# Oryctolagus cuniculus NOP58 – NOP58 ribonucleoprotein

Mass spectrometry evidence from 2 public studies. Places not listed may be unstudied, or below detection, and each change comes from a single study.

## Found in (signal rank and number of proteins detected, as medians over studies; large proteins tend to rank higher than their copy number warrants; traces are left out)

liver (Oryctolagus cuniculus with Rabbit haemorrhagic disease virus) [rank 550 of 1200 (1 study)]
liver [rank 620 of 1100 (1 study)]
heart left ventricle [rank 2900 of 4300 (1 study)]